Uncharacterized protein (PF3D7_0604000), Plasmodium falciparum

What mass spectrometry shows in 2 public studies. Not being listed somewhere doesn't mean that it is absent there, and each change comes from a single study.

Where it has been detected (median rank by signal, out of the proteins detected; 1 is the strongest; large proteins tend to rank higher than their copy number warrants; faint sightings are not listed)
* gametocytes: no. 1200 of 4300 (1 study)
* cultured cells: no. 2000 of 3800 (2 studies, 1600 to 2300)

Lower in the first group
* GD1 knockout vs wild type, day 5, in Plasmodium falciparum gametocytes in cultured human red blood cells: 1.9× (n=5)